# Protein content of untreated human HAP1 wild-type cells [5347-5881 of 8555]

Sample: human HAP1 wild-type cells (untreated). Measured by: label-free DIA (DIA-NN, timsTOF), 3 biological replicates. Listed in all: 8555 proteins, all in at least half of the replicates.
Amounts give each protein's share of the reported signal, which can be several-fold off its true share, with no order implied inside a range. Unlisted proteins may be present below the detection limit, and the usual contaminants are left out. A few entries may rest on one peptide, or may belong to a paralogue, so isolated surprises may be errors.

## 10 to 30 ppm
* ABCA2
* ABCA3
* ABHD11
* ABHD17B
* ABHD18
* ACBD5
* ACD
* ACSF2
* AIG1
* AJUBA
* AKIRIN2
* ALG12
* ALKBH3
* ALKBH4
* ANAPC10
* ANKRD13A
* ANKRD27
* ANKS3
* APOL2
* ARB2A
* ARHGAP19
* ARHGAP21
* ARHGAP44
* ARHGAP8
* ARHGEF10
* ARID3A
* ARID5B
* ARRB1
* ARRDC1
* ASPM
* ASXL2
* ATAD2B
* ATAT1
* ATG2A
* ATM
* ATP9A
* ATXN7L3B
* B4GALT4
* BAD
* BAG4
* BAK1
* BANP
* BAZ2B
* BBLN
* BCL2L1
* BCL2L12
* BCL7A
* BCL7B
* BID
* BIRC2
* BLOC1S1
* BLOC1S3
* BLOC1S4
* BRWD3
* BTN2A1
* C1GALT1
* C1orf122
* C1QL4
* C5orf24
* CALCOCO2
* CASTOR2
* CBX4
* CCDC14
* CCDC167
* CCDC61
* CCDC71
* CCDC85C
* CCDC93
* CCNC
* CCNL1
* CCNT2
* CD109
* CD151
* CD46
* CD81
* CD99L2
* CDCA7L
* CENPI
* CENPU
* CENPX
* CEP20
* CEP44
* CERS5
* CFAP157
* CGN
* CHCHD5
* CHKA
* CHODL
* CHPF
* CIP2A
* CLK2
* CMC4
* CNOT4
* COG2
* COG8
* COMMD1
* CORO2A
* COX16
* COX18
* CPE
* CRABP2
* CRBN
* CROCC
* CSNK1G1
* CSRP1
* CT45A8/CT45A9/CT45A2/…
* CTIF
* CTNNA2
* CTSL
* CTTNBP2
* DAB2
* DCAF11
* DCP1B
* DDX11L8
* DDX59
* DEGS1
* DENND4A
* DFFB
* DHRS1
* DIP2A
* DNA2
* DNAJB2
* DNAJC1
* DNAJC30
* DNAJC5
* DOCK11
* DOCK6
* DONSON
* DPH1
* DPH6
* DPH7
* DTNBP1
* DTX3L
* DVL1
* EBF3
* EEF2KMT
* EHBP1L1
* EIF2AK1
* ELMO2
* ELP6
* EMSY
* ENGASE
* ENPP1
* ENTPD6
* ERCC4
* ESCO2
* ESS2
* EXD2
* EXTL2
* FAM111A
* FAM169A
* FAM177A1
* FAM193A
* FAM3A
* FAM76B
* FAM83H
* FBXL12
* FBXL19
* FBXO38
* FBXO4
* FBXW4
* FGFR1OP2
* FIRRM
* FKBP7
* FMNL2
* FNBP1L
* FNIP1
* FPGT
* FREM2
* FYCO1
* FZD2
* GCC2
* GDE1
* GFER
* GGNBP2
* GGPS1
* GIT2
* GLI2
* GLIPR2
* GMEB1
* GNAZ
* GOLM1
* GOLM2
* GOSR2
* GPAT3
* GPAT4
* GPS2
* GRN
* GSKIP
* GTPBP6
* GULP1
* GXYLT1
* GYPC
* H1-6
* HACD2
* HDAC7
* HEATR5B
* HECTD4
* HIC2
* HLCS
* HMG20B
* HOMER2
* HPGD
* HPS3
* IFT25
* IMPACT
* INPP5F
* INSR
* IP6K1
* IPO13
* ISCA1
* ISG15
* ISL2
* JADE3
* JAK1
* JMY
* KANK1
* KATNAL1
* KCNJ1
* KCTD3
* KCTD9
* KDM1B
* KDM4A
* KDM5B
* KDM6A
* KIF21A
* KLC3
* KLHL7
* LAMA5
* LAMTOR5
* LDLR
* LIMCH1
* LIN54
* LLGL2
* LMF2
* LNX2
* LPIN1
* LRCH3
* LRCH4
* LRRC8A
* LSM14B
* LZTS2
* MAFG
* MAGED4
* MALSU1
* MAN2C1
* MAP3K3
* MAP4K2
* MARCHF6
* MARF1
* MAU2
* MCOLN3
* MCRS1
* MECOM
* MED13
* MED19
* MED26
* MED30
* MET
* METTL21A
* MEX3C
* MFGE8
* MFSD10
* MFSD5
* MGRN1
* MGST3
* MIA2
* MMACHC
* MMS22L
* MOCS3
* MON1A
* MPDZ
* MRPL42
* MRPS21
* MRTFA
* MRTFB
* MSANTD2
* MSL2
* MSL3
* MSRB2
* MSX2
* MT-ND1
* MTBP
* MTG1
* MTM1
* MTMR12
* MTMR14
* MTMR3
* MUTYH
* MYC
* MYL6B
* MYLK
* NAB2
* NABP2
* NANP
* NAT14
* NCOA2
* NCOA3
* NDUFB1
* NDUFS4
* NEIL2
* NEURL4
* NHSL3
* NIBAN1
* NISCH
* NKAP
* NLRX1
* NOTCH1
* NPAT
* NRBF2
* NRP1
* NSMAF
* NSUN7
* NUB1
* NUMBL
* ODF2
* ODR4
* OSBPL1A
* OXNAD1
* OXR1
* OXSM
* PABIR2
* PANX1
* PARP12
* PARP9
* PARS2
* PAX1/PAX9
* PBXIP1
* PCTP
* PDK1
* PECR
* PEDS1
* PEX19
* PEX7
* PHF19
* PHKG2
* PHLPP1
* PI4K2B
* PIAS1
* PIGG
* PIGH
* PIGO
* PIGW
* PIK3CA
* PLA2G15
* PLD2
* PLD6
* PLEKHA2
* PLEKHF1
* PLEKHG1
* PLEKHG4
* PNMA1
* POC5
* POLK
* POMGNT1
* POMK
* POP4
* POT1
* POU2F1
* PPFIA3
* PPM1E
* PPP1R2
* PPP1R37
* PPP2R3B
* PPP3CC
* PRELID3B
* PRKAB1
* PRKD1
* PRKRIP1
* PROSER2
* PRR14L
* PRXL2B
* PSMG4
* PTPRJ
* PYROXD1
* RALGAPA1
* RANGRF
* RAPGEF1
* RBBP8
* RBFA
* RCE1
* RECQL5
* REPIN1
* RERE
* RHOF
* RHPN2
* RLF
* RLIG1
* RMI2
* RNF123
* RNF149
* RNF5
* RPS6KB1
* RUFY2
* RUFY3
* RUNX3
* RWDD1
* SALL2
* SALL3
* SASH1
* SATB2
* SCRN3
* SDF2
* SEC14L1
* SENP2
* SENP5
* SEPHS2
* SEPTIN3
* SETD2
* SGO1
* SGO2
* SGSH
* SH3D19
* SIN3B
* SIPA1L1
* SIRT3
* SLC12A7
* SLC27A1
* SLC27A3
* SLC30A9
* SLC35E1
* SLC38A2
* SLC43A2
* SLC4A2
* SLC6A6
* SLC6A8
* SLC7A2
* SMARCA2
* SMCR8
* SMG9
* SNAP47
* SNIP1
* SNX30
* SNX8
* SPATA20
* SPG11
* SQOR
* SRSF12
* SSH2
* STAM2
* STBD1
* STIM2
* STON1
* SVIP
* SYF2
* SYNRG
* TAF1
* TAF12
* TAF1C
* TAF3
* TAF6L
* TAF8
* TAOK3
* TAPT1
* TBC1D24
* TBC1D2B
* TCEAL1
* TCF3
* TERF2
* THAP12
* THEM4
* THEMIS
* TIFA
* TJAP1
* TLE1
* TMBIM1
* TMBIM6
* TMEM120A
* TMEM131
* TMEM181
* TMEM41A
* TMEM62
* TMEM68
* TMEM87A
* TNRC6A
* TOM1L2
* TOMM40L
* TOP3B
* TPPP
* TRAPPC6B
* TRIM47
* TRIM58
* TRMU
* TRUB2
* TSBP1
* TSC22D1
* TSPAN13
* TTC39C
* TTC7B
* TTI2
* TYK2
* TYMP
* TYW3
* UBL5
* UBP1
* UEVLD
* UIMC1
* ULBP2
* UNK
* UPP1
* USP32
* USP40
* USP42
* VANGL2
* VAV2
* VPS41
* WDFY3
* WDR20
* WDR26
* WDR45
* WDR54
* WDR83
* WRN
* YAF2
* YIF1A
* YIF1B
* ZBTB21
* ZBTB33
* ZBTB5
* ZC3H4
* ZCCHC17
* ZCCHC9
* ZCRB1
* ZGPAT
* ZNF219
* ZNF22
* ZNF384
* ZNF507
* ZNF512B
* ZNF516
* ZNF627
* ZNF639
* ZNF724
* ZNF830
* ZNG1B